**Bacteroides thetaiotaomicron carA – Carbamoyl-phosphate synthase small chain (EC 6.3.5.5) (Carbamoyl-phosphate synthetase glutamine chain)**

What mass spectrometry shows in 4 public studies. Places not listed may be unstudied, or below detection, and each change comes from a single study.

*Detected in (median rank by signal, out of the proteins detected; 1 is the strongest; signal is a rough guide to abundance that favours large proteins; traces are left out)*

  cultured cells [no. 1100 of 1900 (4 studies, 1000 to 1400)]
  cultured cells (Bacteroides thetaiotaomicron with Agathobacter rectalis) [no. 1400 of 2000 (1 study)]

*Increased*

  whole cells of Bacteroides thetaiotaomicron VPI-5482 | BT1221 (G6PDH) deletion vs wild type | 3.6-fold (n=6)